## nusA (transcription termination factor NusA), Vibrio parahaemolyticus [NZ_MQUE01000002.1_prot_WP_005456069.1_18]

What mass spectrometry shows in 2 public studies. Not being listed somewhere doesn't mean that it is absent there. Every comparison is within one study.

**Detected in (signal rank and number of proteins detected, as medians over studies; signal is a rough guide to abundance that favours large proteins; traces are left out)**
- biofilm | rank 150 of 1600 (1 study)
- cultured cells | rank 190 of 2200 (1 study)

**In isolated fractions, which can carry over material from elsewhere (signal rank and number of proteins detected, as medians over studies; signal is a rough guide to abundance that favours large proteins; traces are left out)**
- cultured cells, culture medium | rank 240 of 1200 (1 study)